## nrdD (Anaerobic class III ribonucleotide reductase) in Cupriavidus necator [Q79IN1]

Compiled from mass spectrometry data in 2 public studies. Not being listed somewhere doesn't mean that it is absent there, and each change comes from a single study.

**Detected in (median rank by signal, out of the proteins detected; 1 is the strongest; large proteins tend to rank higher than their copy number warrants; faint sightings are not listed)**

  cultured cells — #1500 of 3100 (2 studies, 840 to 2100)

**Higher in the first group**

  dilution rate 0.25 per h vs 0.05 per h, both fructose-limited [Cupriavidus necator H16 cells from substrate-limited chemostats]: 4.1x (n=4)

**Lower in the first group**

  5% CO2 vs 0.05% CO2 [Cupriavidus necator H16 strain 2071 autotrophic cultures]: 4x (n=3)